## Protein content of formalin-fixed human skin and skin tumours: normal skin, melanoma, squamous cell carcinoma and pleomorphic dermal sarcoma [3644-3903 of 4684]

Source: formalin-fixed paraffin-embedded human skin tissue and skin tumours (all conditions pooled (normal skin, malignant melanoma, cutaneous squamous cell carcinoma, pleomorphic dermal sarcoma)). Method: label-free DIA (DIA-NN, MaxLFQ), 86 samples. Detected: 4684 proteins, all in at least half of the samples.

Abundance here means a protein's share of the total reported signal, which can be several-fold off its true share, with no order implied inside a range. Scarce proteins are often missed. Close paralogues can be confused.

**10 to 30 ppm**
ABHD17B (Alpha/beta hydrolase domain-containing protein 17B) [Q5VST6]
ACOT13 (Acyl-coenzyme A thioesterase 13) [Q9NPJ3]
ACSF2 (Medium-chain acyl-CoA ligase ACSF2, mitochondrial) [Q96CM8]
ACTR10 (Actin-related protein 10) [Q9NZ32]
ADO (2-aminoethanethiol dioxygenase) [Q96SZ5]
ALG3 (Dol-P-Man:Man(5)GlcNAc(2)-PP-Dol alpha-1,3-mannosyltransferase) [Q92685]
ALKBH5 (RNA demethylase ALKBH5) [Q6P6C2]
ANKS1A (Ankyrin repeat and SAM domain-containing protein 1A) [Q92625]
ANKZF1 (tRNA endonuclease ANKZF1) [Q9H8Y5]
APOBEC3F (DNA dC->dU-editing enzyme APOBEC-3F) [Q8IUX4]
ARHGAP25 (Rho GTPase-activating protein 25) [P42331]
ARHGAP4 (Rho GTPase-activating protein 4) [P98171]
ARID1A (AT-rich interactive domain-containing protein 1A) [O14497]
ASAP1 (Arf-GAP with SH3 domain, ANK repeat and PH domain-containing protein 1) [Q9ULH1]
ATAD3B (ATPase family AAA domain-containing protein 3B) [Q5T9A4]
ATG3 (Ubiquitin-like-conjugating enzyme ATG3) [Q9NT62]
ATP2B1 (Plasma membrane calcium-transporting ATPase 1) [P20020]
BAG2 (BAG family molecular chaperone regulator 2) [O95816]
BCAP29 (B-cell receptor-associated protein 29) [Q9UHQ4]
BCAR1 (Breast cancer anti-estrogen resistance protein 1) [P56945]
BCL2L1 (Bcl-2-like protein 1) [Q07817]
BID (BH3-interacting domain death agonist) [P55957]
BNIP2 (BCL2/adenovirus E1B 19 kDa protein-interacting protein 2) [Q12982]
BORCS6 (BLOC-1-related complex subunit 6) [Q96GS4]
BRCC3 (Lys-63-specific deubiquitinase BRCC36) [P46736]
CARMIL1 (F-actin-uncapping protein LRRC16A) [Q5VZK9]
CASP7 (Caspase-7) [P55210]
CBR4 (3-oxoacyl-[acyl-carrier-protein] reductase) [Q8N4T8]
CBX1 (Chromobox protein homolog 1) [P83916]
CC2D1B (Coiled-coil and C2 domain-containing protein 1B) [Q5T0F9]
CCDC50 (Coiled-coil domain-containing protein 50) [Q8IVM0]
CDC42EP4 (Cdc42 effector protein 4) [Q9H3Q1]
CES1 (Liver carboxylesterase 1) [P23141]
CFD (Complement factor D) [P00746]
CGGBP1 (CGG triplet repeat-binding protein 1) [Q9UFW8]
CHLSN (Protein cholesin) [Q9BRJ6]
CHST14 (Carbohydrate sulfotransferase 14) [Q8NCH0]
CHUK (Inhibitor of nuclear factor kappa-B kinase subunit alpha) [O15111]
CLCA2 (Calcium-activated chloride channel regulator 2) [Q9UQC9]
CLPP (ATP-dependent Clp protease proteolytic subunit, mitochondrial) [Q16740]
CNOT2 (CCR4-NOT transcription complex subunit 2) [Q9NZN8]
COG1 (Conserved oligomeric Golgi complex subunit 1) [Q8WTW3]
COG2 (Conserved oligomeric Golgi complex subunit 2) [Q14746]
COG8 (Conserved oligomeric Golgi complex subunit 8) [Q96MW5]
COPZ2 (Coatomer subunit zeta-2) [Q9P299]
CORO2B (Coronin-2B) [Q9UQ03]
CPEB4 (Cytoplasmic polyadenylation element-binding protein 4) [Q17RY0]
CTR9 (RNA polymerase-associated protein CTR9 homolog) [Q6PD62]
CWC22 (Pre-mRNA-splicing factor CWC22 homolog) [Q9HCG8]
CYP4F22 (Ultra-long-chain fatty acid omega-hydroxylase) [Q6NT55]
DCAF13 (DDB1- and CUL4-associated factor 13) [Q9NV06]
DCAF8 (DDB1- and CUL4-associated factor 8) [Q5TAQ9]
DDAH1 (N(G),N(G)-dimethylarginine dimethylaminohydrolase 1) [O94760]
DERA (Deoxyribose-phosphate aldolase) [Q9Y315]
DHODH (Dihydroorotate dehydrogenase (quinone), mitochondrial) [Q02127]
DHX8 (ATP-dependent RNA helicase DHX8) [Q14562]
DNAAF10 (Dynein axonemal assembly factor 10) [Q96MX6]
DUSP14 (Dual specificity protein phosphatase 14) [O95147]
EML1 (Echinoderm microtubule-associated protein-like 1) [O00423]
EPHX2 (Bifunctional epoxide hydrolase 2) [P34913]
ERCC2 (General transcription and DNA repair factor IIH helicase subunit XPD) [P18074]
ERI3 (ERI1 exoribonuclease 3) [O43414]
ERLIN1 (Erlin-1) [O75477]
EVL (Ena/VASP-like protein) [Q9UI08]
FBXO7 (F-box only protein 7) [Q9Y3I1]
FCHO2 (F-BAR domain only protein 2) [Q0JRZ9]
FNBP1 (Formin-binding protein 1) [Q96RU3]
FOCAD (Focadhesin) [Q5VW36]
FYCO1 (FYVE and coiled-coil domain-containing protein 1) [Q9BQS8]
FYTTD1 (UAP56-interacting factor) [Q96QD9]
GBP5 (Guanylate-binding protein 5) [Q96PP8]
GGA1 (ADP-ribosylation factor-binding protein GGA1) [Q9UJY5]
GLB1 (Beta-galactosidase) [P16278]
GNAQ (Guanine nucleotide-binding protein G(q) subunit alpha) [P50148]
GNL3L (Guanine nucleotide-binding protein-like 3-like protein) [Q9NVN8]
GOLIM4 (Golgi integral membrane protein 4) [O00461]
GPR89A/GPR89B (Golgi pH regulator A) [B7ZAQ6]
GRAMD4 (GRAM domain-containing protein 4) [Q6IC98]
GSDMC (Gasdermin-C) [Q9BYG8]
HAAO (3-hydroxyanthranilate 3,4-dioxygenase) [P46952]
HARS2 (Histidine--tRNA ligase, mitochondrial) [P49590]
HAT1 (Histone acetyltransferase type B catalytic subunit) [O14929]
HEATR5B (HEAT repeat-containing protein 5B) [Q9P2D3]
HGH1 (Protein HGH1 homolog) [Q9BTY7]
HINT3 (Adenosine 5'-monophosphoramidase HINT3) [Q9NQE9]
HTATSF1 (17S U2 SnRNP complex component HTATSF1) [O43719]
IFT25 (Intraflagellar transport protein 25 homolog) [Q9Y547]
IGFBP7 (Insulin-like growth factor-binding protein 7) [Q16270]
IKBKG (NF-kappa-B essential modulator) [Q9Y6K9]
INTS13 (Integrator complex subunit 13) [Q9NVM9]
IRAK4 (Interleukin-1 receptor-associated kinase 4) [Q9NWZ3]
IRF6 (Interferon regulatory factor 6) [O14896]
ISG20 (Interferon-stimulated gene 20 kDa protein) [Q96AZ6]
ITGAL (Integrin alpha-L) [P20701]
ITPA (Inosine triphosphate pyrophosphatase) [Q9BY32]
ITPK1 (Inositol-tetrakisphosphate 1-kinase) [Q13572]
ITSN1 (Intersectin-1) [Q15811]
KIF13A (Kinesin-like protein KIF13A) [Q9H1H9]
KLK6 (Kallikrein-6) [Q92876]
KPNA1 (Importin subunit alpha-5) [P52294]
KRI1 (Protein KRI1 homolog) [Q8N9T8]
KRTDAP (Keratinocyte differentiation-associated protein) [P60985]
KYNU (Kynureninase) [Q16719]
LOX (Protein-lysine 6-oxidase) [P28300]
LPXN (Leupaxin) [O60711]
MAD2L1 (Mitotic spindle assembly checkpoint protein MAD2A) [Q13257]
MAN2A1 (Alpha-mannosidase 2) [Q16706]
MAN2B2 (Epididymis-specific alpha-mannosidase) [Q9Y2E5]
MCMBP (Mini-chromosome maintenance complex-binding protein) [Q9BTE3]
MDC1 (Mediator of DNA damage checkpoint protein 1) [Q14676]
MED23 (Mediator of RNA polymerase II transcription subunit 23) [Q9ULK4]
METTL13 (eEF1A lysine and N-terminal methyltransferase) [Q8N6R0]
METTL16 (RNA N(6)-adenosine-methyltransferase METTL16) [Q86W50]
MFF (Mitochondrial fission factor) [Q9GZY8]
MID1 (E3 ubiquitin-protein ligase Midline-1) [O15344]
MKI67 (Proliferation marker protein Ki-67) [P46013]
MMRN2 (Multimerin-2) [Q9H8L6]
MORC3 (MORC family CW-type zinc finger protein 3) [Q14149]
MOXD1 (DBH-like monooxygenase protein 1) [Q6UVY6]
MRPS5 (Small ribosomal subunit protein uS5m) [P82675]
NAT1 (Arylamine N-acetyltransferase 1) [P18440]
NAXD (ATP-dependent (S)-NAD(P)H-hydrate dehydratase) [Q8IW45]
NBEAL2 (Neurobeachin-like protein 2) [Q6ZNJ1]
NDUFS4 (NADH dehydrogenase [ubiquinone] iron-sulfur protein 4, mitochondrial) [O43181]
NELFCD (Negative elongation factor C/D) [Q8IXH7]
NEXN (Nexilin) [Q0ZGT2]
NF1 (Neurofibromin) [P21359]
NFIX (Nuclear factor 1 X-type) [Q14938]
NFU1 (NFU1 iron-sulfur cluster scaffold homolog, mitochondrial) [Q9UMS0]
NHSL1 (NHS-like protein 1) [Q5SYE7]
NIFK (MKI67 FHA domain-interacting nucleolar phosphoprotein) [Q9BYG3]
NMNAT1 (Nicotinamide/nicotinic acid mononucleotide adenylyltransferase 1) [Q9HAN9]
NOC4L (Nucleolar complex protein 4 homolog) [Q9BVI4]
NOL9 (Polynucleotide 5'-hydroxyl-kinase NOL9) [Q5SY16]
NOP14 (Nucleolar protein 14) [P78316]
NOP9 (Nucleolar protein 9) [Q86U38]
NUFIP2 (FMR1-interacting protein NUFIP2) [Q7Z417]
OSBPL3 (Oxysterol-binding protein-related protein 3) [Q9H4L5]
OTUD4 (OTU domain-containing protein 4) [Q01804]
OXA1L (Mitochondrial inner membrane protein OXA1L) [Q15070]
PAAF1 (Proteasomal ATPase-associated factor 1) [Q9BRP4]
PAK1IP1 (p21-activated protein kinase-interacting protein 1) [Q9NWT1]
PALS2 (Protein PALS2) [Q9NZW5]
PAPSS2 (Bifunctional 3'-phosphoadenosine 5'-phosphosulfate synthase 2) [O95340]
PARVG (Gamma-parvin) [Q9HBI0]
PATL1 (Protein PAT1 homolog 1) [Q86TB9]
PAXX (Protein PAXX) [Q9BUH6]
PBRM1 (Protein polybromo-1) [Q86U86]
PCCB (Propionyl-CoA carboxylase beta chain, mitochondrial) [P05166]
PCM1 (Pericentriolar material 1 protein) [Q15154]
PIEZO1 (Piezo-type mechanosensitive ion channel component 1) [Q92508]
PLD2 (Phospholipase D2) [O14939]
PLXNA1 (Plexin-A1) [Q9UIW2]
POGLUT1 (Protein O-glucosyltransferase 1) [Q8NBL1]
POLB (DNA polymerase beta) [P06746]
POLD2 (DNA polymerase delta subunit 2) [P49005]
POLDIP3 (Polymerase delta-interacting protein 3) [Q9BY77]
POLR1G (DNA-directed RNA polymerase I subunit RPA34) [O15446]
POLR2C (DNA-directed RNA polymerase II subunit RPB3) [P19387]
POP1 (Ribonucleases P/MRP protein subunit POP1) [Q99575]
PPIL3 (Peptidyl-prolyl cis-trans isomerase-like 3) [Q9H2H8]
PPIP5K2 (Inositol hexakisphosphate and diphosphoinositol-pentakisphosphate kinase 2) [O43314]
PPOX (Protoporphyrinogen oxidase) [P50336]
PPP1R8 (Nuclear inhibitor of protein phosphatase 1) [Q12972]
PPP6R1 (Serine/threonine-protein phosphatase 6 regulatory subunit 1) [Q9UPN7]
PPT1 (Palmitoyl-protein thioesterase 1) [P50897]
PRKACB (cAMP-dependent protein kinase catalytic subunit beta) [P22694]
PRKCA (Protein kinase C alpha type) [P17252]
PRKD2 (Serine/threonine-protein kinase D2) [Q9BZL6]
PRSS8 (Prostasin) [Q16651]
PRXL2B (Prostamide/prostaglandin F synthase) [Q8TBF2]
PSME4 (Proteasome activator complex subunit 4) [Q14997]
PTRH2 (Peptidyl-tRNA hydrolase 2, mitochondrial) [Q9Y3E5]
PTRHD1 (Putative peptidyl-tRNA hydrolase PTRHD1) [Q6GMV3]
RABGGTB (Geranylgeranyl transferase type-2 subunit beta) [P53611]
RASIP1 (Ras-interacting protein 1) [Q5U651]
RBM22 (Pre-mRNA-splicing factor RBM22) [Q9NW64]
RBM26 (RNA-binding protein 26) [Q5T8P6]
RBM27 (RNA-binding protein 27) [Q9P2N5]
RBM28 (RNA-binding protein 28) [Q9NW13]
RBM5 (RNA-binding protein 5) [P52756]
RDH12 (Retinol dehydrogenase 12) [Q96NR8]
RFC2 (Replication factor C subunit 2) [P35250]
RIOX1 (Ribosomal oxygenase 1) [Q9H6W3]
RMND1 (Required for meiotic nuclear division protein 1 homolog) [Q9NWS8]
RNASEH2A (Ribonuclease H2 subunit A) [O75792]
RNF123 (E3 ubiquitin-protein ligase RNF123) [Q5XPI4]
RNF40 (E3 ubiquitin-protein ligase BRE1B) [O75150]
RPL7L1 (Ribosomal protein uL30-like) [Q6DKI1]
RPP30 (Ribonuclease P protein subunit p30) [P78346]
SELENOS (Selenoprotein S) [Q9BQE4]
SERPINB7 (Serpin B7) [O75635]
SH3D19 (SH3 domain-containing protein 19) [Q5HYK7]
SIGLEC1 (Sialoadhesin) [Q9BZZ2]
SIL1 (Nucleotide exchange factor SIL1) [Q9H173]
SLC16A3 (Monocarboxylate transporter 4) [O15427]
SLC29A1 (Equilibrative nucleoside transporter 1) [Q99808]
SLC4A1AP (Kanadaptin) [Q9BWU0]
SNRNP27 (U4/U6.U5 small nuclear ribonucleoprotein 27 kDa protein) [Q8WVK2]
SNX15 (Sorting nexin-15) [Q9NRS6]
SNX8 (Sorting nexin-8) [Q9Y5X2]
SOS1 (Son of sevenless homolog 1) [Q07889]
SPART (Spartin) [Q8N0X7]
SPHK1 (Sphingosine kinase 1) [Q9NYA1]
SPN (Leukosialin) [P16150]
SQSTM1 (Sequestosome-1) [Q13501]
SRGAP2 (SLIT-ROBO Rho GTPase-activating protein 2) [O75044]
SRRM1 (Serine/arginine repetitive matrix protein 1) [Q8IYB3]
STAM (Signal transducing adapter molecule 1) [Q92783]
STAT5B (Signal transducer and activator of transcription 5B) [P51692]
STRBP (Spermatid perinuclear RNA-binding protein) [Q96SI9]
STXBP5 (Syntaxin-binding protein 5) [Q5T5C0]
SURF1 (Surfeit locus protein 1) [Q15526]
TANC1 (Protein TANC1) [Q9C0D5]
TAOK1 (Serine/threonine-protein kinase TAO1) [Q7L7X3]
TAPT1 (Transmembrane anterior posterior transformation protein 1 homolog) [Q6NXT6]
TBC1D13 (TBC1 domain family member 13) [Q9NVG8]
TBC1D22A (TBC1 domain family member 22A) [Q8WUA7]
TBCE (Tubulin-specific chaperone E) [Q15813]
TELO2 (Telomere length regulation protein TEL2 homolog) [Q9Y4R8]
THUMPD3 (tRNA (guanine(6)-N(2))-methyltransferase THUMP3) [Q9BV44]
TIMM21 (Mitochondrial import inner membrane translocase subunit Tim21) [Q9BVV7]
TMED3 (Transmembrane emp24 domain-containing protein 3) [Q9Y3Q3]
TMEM119 (Transmembrane protein 119) [Q4V9L6]
TMEM165 (Putative divalent cation/proton antiporter TMEM165) [Q9HC07]
TMEM245 (Transmembrane protein 245) [Q9H330]
TMEM30A (Cell cycle control protein 50A) [Q9NV96]
TNS2 (Tensin-2) [Q63HR2]
TOP2A (DNA topoisomerase 2-alpha) [P11388]
TOR1B (Torsin-1B) [O14657]
TPBG (Trophoblast glycoprotein) [Q13641]
TPPP3 (Tubulin polymerization-promoting protein family member 3) [Q9BW30]
TPRG1L (Tumor protein p63-regulated gene 1-like protein) [Q5T0D9]
TRAFD1 (TRAF-type zinc finger domain-containing protein 1) [O14545]
TRAPPC11 (Trafficking protein particle complex subunit 11) [Q7Z392]
TRAPPC13 (Trafficking protein particle complex subunit 13) [A5PLN9]
TRIO (Triple functional domain protein) [O75962]
TUBGCP2 (Gamma-tubulin complex component 2) [Q9BSJ2]
TUBGCP4 (Gamma-tubulin complex component 4) [Q9UGJ1]
TXNDC9 (Thioredoxin domain-containing protein 9) [O14530]
TXNRD2 (Thioredoxin reductase 2, mitochondrial) [Q9NNW7]
UBE2H (Ubiquitin-conjugating enzyme E2 H) [P62256]
UBXN7 (UBX domain-containing protein 7) [O94888]
ULK3 (Serine/threonine-protein kinase ULK3) [Q6PHR2]
UQCC1 (Ubiquinol-cytochrome c reductase complex assembly factor 1) [Q9NVA1]
VIPAS39 (Spermatogenesis-defective protein 39 homolog) [Q9H9C1]
VPS39 (Vam6/Vps39-like protein) [Q96JC1]
VPS50 (Syndetin) [Q96JG6]
VPS8 (Vacuolar protein sorting-associated protein 8 homolog) [Q8N3P4]
VSNL1 (Visinin-like protein 1) [P62760]
WDR7 (WD repeat-containing protein 7) [Q9Y4E6]
WLS (Protein wntless homolog) [Q5T9L3]
WTAP (Pre-mRNA-splicing regulator WTAP) [Q15007]
XPO4 (Exportin-4) [Q9C0E2]
YOD1 (Ubiquitin thioesterase OTU1) [Q5VVQ6]
YTHDC2 (3'-5' RNA helicase YTHDC2) [Q9H6S0]
ZC3H14 (Zinc finger CCCH domain-containing protein 14) [Q6PJT7]
ZC3H18 (Zinc finger CCCH domain-containing protein 18) [Q86VM9]
ZCCHC8 (Zinc finger CCHC domain-containing protein 8) [Q6NZY4]
ZNF622 (Cytoplasmic 60S subunit biogenesis factor ZNF622) [Q969S3]